**Oryza sativa Deoxyuridine 5'-triphosphate nucleotidohydrolase (DUT)**

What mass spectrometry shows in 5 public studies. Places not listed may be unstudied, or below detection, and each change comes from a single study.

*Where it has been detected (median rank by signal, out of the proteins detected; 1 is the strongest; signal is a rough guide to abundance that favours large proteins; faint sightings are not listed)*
- cultured cells | #33 of 1900 (1 study)
- shoot | #1500 of 4300 (1 study)
- shoot (Oryza sativa with Rhizoctonia solani) | #1700 of 4300 (1 study)
- leaf | #2300 of 7500 (3 studies, 1700 to 2400)
- seed | #3900 of 6000 (1 study)

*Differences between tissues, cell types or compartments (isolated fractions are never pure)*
- Oryza sativa | seed vs leaf | 2.4x lower (n=3)